## Polar metabolites in dog colon samples

Colon samples from dogs euthanized for unrelated reasons were profiled for polar metabolites by hydrophilic-interaction LC-MS in positive mode. The colon holds a dense bacterial community, so microbial products can contribute alongside host and dietary compounds, and the study does not say whether tissue or contents were taken.

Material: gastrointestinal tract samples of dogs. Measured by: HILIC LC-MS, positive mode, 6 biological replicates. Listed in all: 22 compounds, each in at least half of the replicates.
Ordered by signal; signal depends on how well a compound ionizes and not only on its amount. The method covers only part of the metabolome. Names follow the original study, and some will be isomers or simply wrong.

Isoleucine
Choline
Phytosphingosine
Tryptophan
Tyramine
Glutamic acid
Lysine
N6,N6,N6-Trimethyllysine
Histamine
Dihydrosphingosine
Homoserine
Dimethylarginine
Adenosine
CAR 14:1
CAR 2:0
Carnitine
CAR 12:1
CAR 14:2
Tyrosine
CAR 16:2
CAR 4:0
CAR 3:0

Phytosphingosine ranks close to isoleucine and choline, and tyramine, a product of tyrosine decarboxylation often attributed to gut bacteria, is among the leading named features.